# TMEM209 (Transmembrane protein 209), Sus scrofa

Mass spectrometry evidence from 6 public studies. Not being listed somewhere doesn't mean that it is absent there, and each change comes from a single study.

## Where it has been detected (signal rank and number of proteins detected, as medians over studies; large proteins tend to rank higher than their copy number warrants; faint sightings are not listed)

• sperm: no. 770 of 1300 (1 study)
• granulosa cells: no. 2100 of 3100 (1 study)
• pancreatic ductal organoids: no. 3500 of 8300 (1 study)
• ileum: no. 2300 of 3300 (1 study)
• anterior pituitary cells: no. 4200 of 6400 (1 study)
• pancreas: no. 4800 of 6900 (1 study)